Small polar metabolites in Babesia divergens-infected versus uninfected human red blood cell cultures

Babesia divergens is a tick-borne apicomplexan parasite that lives inside red blood cells and causes human babesiosis. Human type A+ erythrocytes were kept in RPMI medium with human serum and hypoxanthine, with or without the parasite. At about 40% parasitemia the washed cell pellets were extracted with methanol and profiled by capillary electrophoresis mass spectrometry. Infected pellets hold a mixture of parasitized and unparasitized cells, compared with pellets from parallel uninfected cultures.

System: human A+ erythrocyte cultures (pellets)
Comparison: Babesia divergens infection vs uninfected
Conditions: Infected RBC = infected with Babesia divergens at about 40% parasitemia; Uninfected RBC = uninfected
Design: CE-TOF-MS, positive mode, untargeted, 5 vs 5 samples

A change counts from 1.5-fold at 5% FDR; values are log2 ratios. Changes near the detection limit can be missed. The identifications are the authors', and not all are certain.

Of 79 compounds compared, 5 were higher and 13 lower in “Infected RBC” than in “Uninfected RBC”.

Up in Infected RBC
metabolite	log2 fold change	consistent replicates
Phosphocholine	+3.4	5/5
Cystine	+2.2	5/5
Citrulline	+1.7	5/5
Inosine	+0.7	5/5
Ala-Asp-Cys	+0.6	5/5

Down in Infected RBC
compound	log2 fold change	consistent replicates
Glutathione	-2.3	5/5
Spermidine	-1.7	5/5
Carnitine	-1.6	5/5
CAR 3:0	-1.2	5/5
2-Aminoadipic acid	-1.1	4/4
Glycerophosphocholine	-1.1	5/5
Leu-Ala or Ile-Ala	-0.9	5/5
CAR 2:0	-0.9	5/5
Creatine	-0.8	5/5
S-Methylcysteine sulfoxide	-0.8	5/5
Proline betaine	-0.7	5/5
Tryptophan betaine	-0.6	5/5
Betaine	-0.6	5/5

Phosphocholine rises strongly, consistent with phospholipid synthesis by a growing intracellular parasite. Reduced glutathione falls, pointing to oxidative stress in infected cultures, and spermidine, carnitine and short-chain acylcarnitines are also lower. The pellets mix parasitized and unparasitized red cells, so the true changes within infected cells are probably larger.